== Trypanosoma brucei Tb927.10.1450 (Centrin arm-associated protein 1) ==

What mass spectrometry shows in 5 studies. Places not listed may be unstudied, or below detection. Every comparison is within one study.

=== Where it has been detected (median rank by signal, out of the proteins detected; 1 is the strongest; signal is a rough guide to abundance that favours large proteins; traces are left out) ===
- cultured cells: rank 520 of 3700 (4 studies, 160 to 1100)
- bloodstream form: rank 760 of 3900 (1 study)

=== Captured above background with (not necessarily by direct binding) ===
- streptavidin pull-downs from Trypanosoma brucei bloodstream forms | CARP3-BirA* proximity labelling vs control | quantified only in CARP3-BirA* (n=3)